Terminal nucleotidyltransferase 5C (Tent5c), Mus musculus [Q5SSF7]

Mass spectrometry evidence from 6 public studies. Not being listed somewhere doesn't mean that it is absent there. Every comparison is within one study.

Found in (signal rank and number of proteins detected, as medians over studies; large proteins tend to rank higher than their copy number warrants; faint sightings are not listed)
- lens fiber cells | no. 1500 of 2400 (1 study)
- reticulocytes | no. 1600 of 2700 (1 study)
- pancreas | no. 3400 of 7400 (2 studies, 2900 to 3800)
- MIN6 cells | no. 5400 of 8300 (1 study)

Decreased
- DSS colitis day 10 vs healthy, in decellularized extracellular matrix of colon from mice: 2.4× (n=5)
- cerulein-induced acute pancreatitis vs sham, in pancreas of mice: 2.8× (n=6)